Proteome of wild-type cynomolgus macaque cerebral cortex (rows 1–221 of 5326)

Cerebral cortex from adult wild-type cynomolgus macaques (Macaca fascicularis) was lysed in SDS buffer, digested with trypsin and analysed by label-free LC-MS/MS on a trapped ion mobility instrument. These animals served as controls for a transgenic macaque model expressing tau carrying the P301L mutation, a change linked to inherited frontotemporal dementia that promotes tau aggregation.

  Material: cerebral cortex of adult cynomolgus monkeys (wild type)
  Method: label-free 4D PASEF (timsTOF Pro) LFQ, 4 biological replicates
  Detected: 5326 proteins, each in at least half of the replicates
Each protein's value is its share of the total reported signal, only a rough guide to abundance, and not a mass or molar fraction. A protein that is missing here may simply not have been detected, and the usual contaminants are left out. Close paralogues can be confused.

1. TUBA1B Tubulin alpha chain [I7G2D1]; 2.3%
2. A0A7N9CNN5 Myelin basic protein; 2.3%
3. EGM_07923 2,3-cyclic-nucleotide 3-phosphodiesterase [A0A2K5X8R5]; 1.8%
4. SPTAN1 Spectrin alpha, non-erythrocytic 1 [A0A2K5VL65]; 1.6%
5. GAPDH Glyceraldehyde-3-phosphate dehydrogenase [A0A0A7KUP9]; 1.5%
6. ACTB Actin, cytoplasmic 1 [Q4R561]; 1.4%
7. TUBB2A Tubulin beta-2A chain [Q4R5B3]; 1.4%
8. SPTBN1 Spectrin beta chain [A0A2K5WAC7]; 1.3%
9. DPYSL2 Dihydropyrimidinase like 2 [A0A2K5UCM5]; 1.3%
10. BAG5 creatine kinase [A0A2K5WBF5]; 1.1%
11. EGM_07783 Clathrin heavy chain [G7PUH3]; 1.1%
12. G7PPD0 Heat shock protein family A (Hsp70) member 8; 0.82%
13. STXBP1 Syntaxin binding protein 1 [A0A2K5WGR0]; 0.81%
14. GFAP Glial fibrillary acidic protein [A0A2K5VCN1]; 0.77%
15. ENO1 Alpha-enolase [Q4R5L2]; 0.77%
16. EGM_17175 Neurofilament medium polypeptide [G7PCX0]; 0.75%
17. EGM_11628 Fructose-bisphosphate aldolase [G7Q0V9]; 0.73%
18. PLP1 Myelin proteolipid protein [Q8HXW7]; 0.72%
19. ATP5F1B ATP synthase subunit beta [A0A2K5WEF7]; 0.71%
20. EGM_14315 Ubiquitin carboxyl-terminal hydrolase [G7P5H0]; 0.68%
21. ATP1A4 Sodium/potassium-transporting ATPase subunit alpha [A0A2K5UV79]; 0.66%
22. EGM_17176 Neurofilament light polypeptide [G7PCX1]; 0.62%
23. EGM_16105 Pyruvate kinase [I7GH00]; 0.59%
24. EGM_17526 14-3-3 domain-containing protein [A0A8J8Y9Q2]; 0.59%
25. INA Internexin neuronal intermediate filament protein alpha [A0A2K5TNS1]; 0.57%
26. EGM_16969 AAA+ ATPase domain-containing protein [G7PBN2]; 0.55%
27. HSP90AA1 Heat shock protein HSP 90-alpha [Q4R4P1]; 0.53%
28. EGM_1174 Guanine nucleotide-binding protein G(O) subunit alpha [G7Q154]; 0.5%
29. MAP2 Microtubule-associated protein [A0A7N9DC99]; 0.47%
30. I7GH35 Tubulin beta chain; 0.46%
31. GNB1 G protein subunit beta 1 [G7NWS9]; 0.46%
32. EGM_08766 Peptidyl-prolyl cis-trans isomerase [G7PWJ9]; 0.45%
33. G7PSZ1 Brain cDNA, clone: QtrA-11250, similar to human tyrosine 3-monooxygenase/tryptophan 5-monooxygenaseactivation protein, epsilon polypeptide (YWHAE); 0.45%
34. TPI1 Triosephosphate isomerase [Q60HC9]; 0.44%
35. PGK1 Phosphoglycerate kinase 1 [Q60HD8]; 0.43%
36. EGM_04848 Malate dehydrogenase [G7PMB2]; 0.41%
37. MAP1B Microtubule associated protein 1B [A0A2K5VLR4]; 0.41%
38. ALDOC Fructose-bisphosphate aldolase C [Q9GKW3]; 0.41%
39. EGM_09782 Cation-transporting P-type ATPase N-terminal domain-containing protein [A0A2K5X6F0]; 0.4%
40. EGM_15918 Microtubule-associated protein 1A [G7PB72]; 0.4%
41. ACO2 Aconitate hydratase, mitochondrial [A0A7N9D0G3]; 0.4%
42. ENO2 phosphopyruvate hydratase [A0A2K5WDD6]; 0.38%
43. GAP43 Neuromodulin [Q95K78]; 0.38%
44. EGM_08024 Vesicle-fusing ATPase [G7PV25]; 0.38%
45. ATP1A1 Sodium/potassium-transporting ATPase subunit alpha [A0A2K5WIP7]; 0.37%
46. PGAM1 Phosphoglycerate mutase [A0A2K5W9R2]; 0.37%
47. PEBP1 Phosphatidylethanolamine-binding protein 1 [P48737]; 0.37%
48. SLC1A2 Amino acid transporter [A0A2K5VEU4]; 0.36%
49. TUBB4A Tubulin beta-4A chain [Q4R4X8]; 0.36%
50. LDHB L-lactate dehydrogenase B chain [Q4R5B6]; 0.35%
51. NCAM1 Neural cell adhesion molecule 1 [A0A2K5VSH8]; 0.35%
52. ANK2 Ankyrin 2 [A0A2K5V2U5]; 0.35%
53. CNTN1 Contactin-1 [A0A2K5VCS7]; 0.34%
54. A0A7N9CXH8 Brain acid soluble protein 1; 0.34%
55. EGM_18725 Synapsin I [G7Q2L5]; 0.33%
56. EGM_06636 dynamin GTPase [A0A2K5UT38]; 0.33%
57. ATP5F1A ATP synthase subunit alpha [A0A2K5TVD8]; 0.32%
58. STX1B Syntaxin 1B [A0A2K5V277]; 0.31%
59. MOG Myelin-oligodendrocyte glycoprotein [Q9BGS7]; 0.3%
60. CALM2 Calmodulin 2 [A0A7N9CLB3]; 0.3%
61. SNAP25 Multifunctional fusion protein [G7PGZ0]; 0.3%
62. G7NZU5 Brain cDNA, clone: QccE-18356, similar to human transketolase (Wernicke-Korsakoff syndrome) (TKT); 0.28%
63. YWHAG Tyrosine 3-monooxygenase/tryptophan 5-monooxygenase activation protein gamma [A0A2K5WMN9]; 0.28%
64. EGM_08706 4.1B [G7PWE9]; 0.27%
65. ATP1B1 Sodium/potassium-transporting ATPase subunit beta-1 [Q4R4V5]; 0.27%
66. Q4R5P8 calcium/calmodulin-dependent protein kinase; 0.27%
67. MAPT Microtubule-associated protein [A0A2K5WBE1]; 0.27%
68. EGM_03527 Synaptotagmin [A0A2K5WAC0]; 0.26%
69. SEPTIN7 Septin [Q4R521]; 0.26%
70. SYN2 Synapsin II [A0A2K5VXM5]; 0.25%
71. EGM_10351 H(+)-transporting two-sector ATPase [G7NZT7]; 0.25%
72. GLUL Glutamine synthetase [Q4R7U3]; 0.24%
73. EGM_15564 Annexin [A0A2K5W5Y7]; 0.23%
74. G7Q0P1 Brain cDNA, clone: QtrA-12443, similar to human ubiquinol-cytochrome c reductase core protein II(UQCRC2); 0.23%
75. GPI Glucose-6-phosphate isomerase [Q4R591]; 0.23%
76. STX1A Syntaxin 1A [A0A2K5U4T9]; 0.23%
77. CFL1 Cofilin-1 [Q4R5C0]; 0.23%
78. ACTN1 Alpha-actinin-1 [Q2PFV7]; 0.23%
79. EGM_14825 Neuronal membrane glycoprotein M6-a [A0A8J8XLU9]; 0.23%
80. ATP6V1B2 Vacuolar proton pump subunit B [A0A2K5U1F8]; 0.23%
81. UQCRC1 Macaca fascicularis brain cDNA clone: QmoA-10829, similar to human ubiquinol-cytochrome c reductase core protein I(UQCRC1), mRNA, RefSeq: NM_003365.2 [I7GH65]; 0.22%
82. CLDN11 Claudin-11 [Q4R3L1]; 0.22%
83. I7G2H7 Macaca fascicularis brain cDNA clone: QmoA-10850, similar to human voltage-dependent anion channel 1 (VDAC1), mRNA, RefSeq: NM_003374.1; 0.22%
84. GOT1 Aspartate aminotransferase, cytoplasmic [Q4R5L1]; 0.21%
85. PYGB Alpha-1,4 glucan phosphorylase [A0A2K5X4X5]; 0.21%
86. QtsA-19327 Histone H4 [Q4R362]; 0.21%
87. GDI1 Rab GDP dissociation inhibitor alpha [Q8HXX7]; 0.21%
88. LDHA L-lactate dehydrogenase A chain [Q9BE24]; 0.21%
89. HK1 hexokinase [A0A2K5TME5]; 0.2%
90. HSP90AB1 Heat shock protein HSP 90-beta [Q4R4T5]; 0.2%
91. PACSIN1 Protein kinase C and casein kinase substrate in neurons protein 1 [A0A2K5U5M4]; 0.2%
92. FSCN1 Fascin [A0A2K5U9G9]; 0.2%
93. VSNL1 Visinin-like protein 1 [Q4R5F7]; 0.2%
94. GDI2 Rab GDP dissociation inhibitor [A0A2K5UTB9]; 0.19%
95. ATP2B2 Calcium-transporting ATPase [A0A2K5U535]; 0.19%
96. A0A2K5VI44 glutamate dehydrogenase; 0.19%
97. EGM_04180 60 kDa heat shock protein, mitochondrial [G7PL40]; 0.18%
98. EGM_07462 Polyubiquitin-C [G7PTR1]; 0.18%
99. EGM_07410 Myosin heavy chain 10 [A0A2K5X3B9]; 0.18%
100. MDH2 Malate dehydrogenase, mitochondrial [Q4R568]; 0.18%
101. IDH2 Isocitrate dehydrogenase [NADP], mitochondrial [Q4R502]; 0.17%
102. BCAN Brevican [A0A2K5UB17]; 0.17%
103. SOD1 Superoxide dismutase [Cu-Zn] [Q8HXQ1]; 0.17%
104. EGM_20502 Zinc finger piccolo-type domain-containing protein [G8F4N7]; 0.17%
105. AP2B1 AP complex subunit beta [A0A2K5V588]; 0.17%
106. A0A2K5UFZ0 Macaca fascicularis brain cDNA clone: QtrA-15971, similar to human N-ethylmaleimide-sensitive factor attachment protein,beta (NAPB), mRNA, RefSeq: NM_022080.1; 0.16%
107. A0A2K5WHI9 Tropomyosin alpha-3 chain; 0.16%
108. SEPTIN11 Septin-11 [Q4R555]; 0.16%
109. GOT2 Aspartate aminotransferase, mitochondrial [Q4R559]; 0.16%
110. EGM_01717 Tenascin-R [G7NVJ1]; 0.16%
111. RTN4 Reticulon [A0A2K5W7L6]; 0.16%
112. HSPA9 Stress-70 protein, mitochondrial [A0A2K5VSK5]; 0.15%
113. A0A2K5ULD9 creatine kinase; 0.15%
114. EEF1A2 Eukaryotic translation elongation factor 1 alpha 2 [A0A2K5VW69]; 0.15%
115. Q4R5Q2 ATP synthase subunit b; 0.15%
116. ATP6V0A1 V-type proton ATPase subunit a [A0A2K5UF71]; 0.15%
117. PFKM ATP-dependent 6-phosphofructokinase, muscle type [Q60HD9]; 0.15%
118. SH3GL2 SH3 domain containing GRB2 like 2, endophilin A1 [A0A2K5VIB1]; 0.15%
119. TUBB3 Tubulin beta-3 chain [Q60HC2]; 0.15%
120. PPP2R1A Protein phosphatase 2 scaffold subunit Aalpha [A0A2K5TSS1]; 0.15%
121. CRYAB Alpha-crystallin B chain [Q60HG8]; 0.14%
122. BIN1 Bridging integrator 1 [A0A2K5UZ22]; 0.14%
123. A0A2K5VYQ9 Ig-like domain-containing protein; 0.14%
124. EGM_07079 Guanine deaminase [A0A2K5V8Q6]; 0.14%
125. ARF1 ADP-ribosylation factor 1 [Q4R5P2]; 0.14%
126. SNCG Gamma-synuclein [Q2PFW6]; 0.14%
127. VCP Transitional endoplasmic reticulum ATPase [A0A2K5UNF2]; 0.14%
128. A0A2K5VIX6 6-phosphofructokinase; 0.14%
129. HSPA12A Heat shock protein family A (Hsp70) member 12A [A0A2K5WHR5]; 0.14%
130. CRMP1 Collapsin response mediator protein 1 [A0A2K5X737]; 0.14%
131. EGM_20134 Heat shock 70 kDa protein 1/2 [I7GHC1]; 0.14%
132. ADD1 Adducin 1 [A0A2K5U2Z1]; 0.13%
133. VCAN Versican [A0A7N9IHF7]; 0.13%
134. VDAC2 Macaca fascicularis brain cDNA clone: QorA-10692, similar to human voltage-dependent anion channel 2 (VDAC2), mRNA, RefSeq: NM_003375.2 [I7GHF1]; 0.13%
135. CSRP1 Cysteine and glycine rich protein 1 [G7NWF3]; 0.13%
136. EGM_14577 Serine/threonine-protein phosphatase [A0A2K5WC95]; 0.13%
137. EGM_15370 Septin [G7P889]; 0.13%
138. CBR1 Carbonyl reductase [NADPH] 1 [Q8MI29]; 0.13%
139. SIRT2 NAD-dependent protein deacetylase sirtuin-2 [Q4R834]; 0.13%
140. EGM_16687 Reticulon [G7PAE9]; 0.13%
141. NME2 Nucleoside diphosphate kinase [A0A2K5UEA5]; 0.12%
142. EGM_07395 V-SNARE coiled-coil homology domain-containing protein [A0A7N9CGF9]; 0.12%
143. QDPR Macaca fascicularis brain cDNA clone: QbsB-10529, similar to human quinoid dihydropteridine reductase (QDPR), mRNA, RefSeq: NM_000320.1 [I7GH16]; 0.12%
144. NFASC Neurofascin [A0A2K5VEB4]; 0.12%
145. ATP2A2 Calcium-transporting ATPase [A0A2K5URT3]; 0.12%
146. YWHAB 14-3-3 protein beta/alpha [Q4R572]; 0.12%
147. ARHGDIA Rho GDP-dissociation inhibitor 1 [Q4R4J0]; 0.12%
148. SNCA Alpha-synuclein [P61142]; 0.12%
149. EGM_01859 Cysteine string protein [A0A2K5TUZ4]; 0.12%
150. IGSF8 Immunoglobulin superfamily member 8 [A0A2K5X5S6]; 0.12%
151. EGM_13440 V-type proton ATPase subunit G [A0A2K5V321]; 0.12%
152. MYO5A Myosin VA [A0A2K5W139]; 0.12%
153. OXR1 Oxidation resistance 1 [A0A2K5W8Q1]; 0.12%
154. EGM_12678 Heterogeneous nuclear ribonucleoproteins A2/B1 [A0A2K5U0D5]; 0.12%
155. DDAH1 dimethylargininase [A0A2K5TPG8]; 0.12%
156. PRDX6 Peroxiredoxin-6 [Q2PFL9]; 0.12%
157. THY1 Thy-1 cell surface antigen [A0A2K5U4H6]; 0.11%
158. UBA1 E1 ubiquitin-activating enzyme [A0A2K5TZN1]; 0.11%
159. EGM_03602 Calcium-transporting ATPase [G7PJ09]; 0.11%
160. SEPTIN5 Septin [A0A2K5WKW7]; 0.11%
161. SLC1A3 Amino acid transporter [A0A2K5ULK1]; 0.11%
162. EGM_03468 Cullin-associated and neddylation-dissociated protein 1 [A0A8J8Y752]; 0.11%
163. SLC25A6 ADP/ATP translocase [A0A7N9CFB9]; 0.11%
164. PDHA1 Pyruvate dehydrogenase E1 component subunit alpha, somatic form, mitochondrial [Q8HXW9]; 0.11%
165. EGM_11608 Elongation factor Tu [G7Q0U1]; 0.1%
166. EGM_05375 Spectrin beta chain [G7PP83]; 0.1%
167. HSPA5 78 kDa glucose-regulated protein [A0A2K5WXY8]; 0.1%
168. PYGM Glycogen phosphorylase, muscle form [Q8HXW4]; 0.1%
169. EPB41L1 Erythrocyte membrane protein band 4.1 like 1 [A0A2K5X2R3]; 0.1%
170. EGM_07648 Aminopeptidase [A0A2K5WAZ3]; 0.1%
171. WDR1 WD repeat domain 1 [A0A2K5W8F0]; 0.1%
172. EGM_08965 Myelin basic protein [A0A2K5VY38]; 0.1%
173. CD9 Tetraspanin [A0A2K5WGW2]; 0.098%
174. RTN3 Reticulon [A0A2K5UPR5]; 0.098%
175. PLCB1 1-phosphatidylinositol 4,5-bisphosphate phosphodiesterase [A0A2K5VG07]; 0.097%
176. EGM_15378 Heat shock 70 kDa protein 4 [A0A2K5UMB6]; 0.097%
177. DEPDC5 DEP domain containing 5, GATOR1 subcomplex subunit [A0A7N9C9R3]; 0.097%
178. NPTN Neuroplastin [A0A2K5W4W3]; 0.096%
179. OPA1 Dynamin-like 120 kDa protein, mitochondrial [A0A2K5TJA2]; 0.096%
180. CAMK2A calcium/calmodulin-dependent protein kinase [A0A2K5VDI3]; 0.094%
181. MAPK1 Mitogen-activated protein kinase [A0A2K5TXF6]; 0.094%
182. SCRN1 Secernin 1 [A0A2K5W4I0]; 0.094%
183. NDUFS1 NADH-ubiquinone oxidoreductase 75 kDa subunit, mitochondrial [Q4R6K9]; 0.094%
184. EGM_09986 AP-2 complex subunit alpha [G7PY81]; 0.094%
185. PRDX5 Peroxiredoxin-5 [G7PPR6]; 0.094%
186. NEFH Neurofilament heavy chain [A0A2K5VIU1]; 0.093%
187. STMN1 Stathmin [Q4R712]; 0.093%
188. HSPH1 Heat shock protein 105 kDa [A0A2K5UIW1]; 0.092%
189. GNAI2 Guanine nucleotide-binding protein G(i) subunit alpha-2 [Q4R592]; 0.091%
190. Q4R5H4 Brain cDNA, clone: QnpA-10189, similar to human dynamin 1-like (DNM1L), transcript variant 1; 0.091%
191. VIM Vimentin [Q4R4X4]; 0.09%
192. MAG Myelin associated glycoprotein [A0A2K5VJ65]; 0.09%
193. CALM3 EF-hand domain-containing protein [Q2PG17]; 0.09%
194. A0A7N9DCE6 14-3-3 protein theta; 0.089%
195. EGM_12028 Cytochrome c oxidase subunit 4 [G7PZW8]; 0.088%
196. GLS glutaminase [A0A7N9CG44]; 0.088%
197. NDUFV1 NADH dehydrogenase [ubiquinone] flavoprotein 1, mitochondrial [Q8HXQ9]; 0.088%
198. IMMT MICOS complex subunit MIC60 [A0A2K5VNW6]; 0.088%
199. PCMT1 Protein-L-isoaspartate(D-aspartate) O-methyltransferase [Q4R5H0]; 0.088%
200. STIP1 Stress-induced-phosphoprotein 1 [Q4R8N7]; 0.087%
201. ATP5F1C ATP synthase F(1) complex subunit gamma, mitochondrial [Q4R5B0]; 0.087%
202. A0A2K5UDS4 Ferritin; 0.086%
203. AP2A2 AP-2 complex subunit alpha [A0A2K5UXZ5]; 0.085%
204. HNRNPA3 Heterogeneous nuclear ribonucleoprotein A3 [A0A7N9CZ09]; 0.085%
205. TAGLN3 Transgelin-3 [Q4R5J4]; 0.084%
206. ACTN4 Actinin alpha 4 [A0A2K5TSR3]; 0.084%
207. SNAP91 Synaptosome associated protein 91 [A0A2K5VVV8]; 0.083%
208. EPB41L2 Erythrocyte membrane protein band 4.1 like 2 [A0A2K5UMB1]; 0.083%
209. PTPRZ1 protein-tyrosine-phosphatase [A0A2K5V3Y0]; 0.081%
210. EGM_13340 Histone H2B [G7P2Q3]; 0.08%
211. MAPRE2 Microtubule associated protein RP/EB family member 2 [A0A2K5X8Q4]; 0.08%
212. EGM_12571 Amphiphysin [A0A2K5X7H1]; 0.08%
213. A0A2K5UFQ3 Succinate dehydrogenase [ubiquinone] flavoprotein subunit, mitochondrial; 0.079%
214. SV2A Synaptic vesicle glycoprotein 2A [Q4R4X3]; 0.079%
215. CS Citrate synthase [A0A2K5TY35]; 0.079%
216. DLG4 Discs large MAGUK scaffold protein 4 [A0A2K5V1K3]; 0.079%
217. CALR Calreticulin [Q4R6K8]; 0.078%
218. CAP1 Adenylyl cyclase-associated protein 1 [Q4R4I6]; 0.078%
219. PARK7 protein deglycase [A0A2K5VY13]; 0.078%
220. MYH9 Myosin heavy chain 9 [A0A2K5UC06]; 0.077%
221. EGM_08298 Fatty acid synthase [G7PTC0]; 0.077%

Cytoskeletal proteins (tubulins, spectrins, actin), glycolytic enzymes and synaptic proteins such as syntaxin-binding protein 1 and neuromodulin rank high, as expected for neural tissue. Myelin basic protein, CNPase and proteolipid protein are also near the top, so the dissected cortex includes substantial myelinated white matter.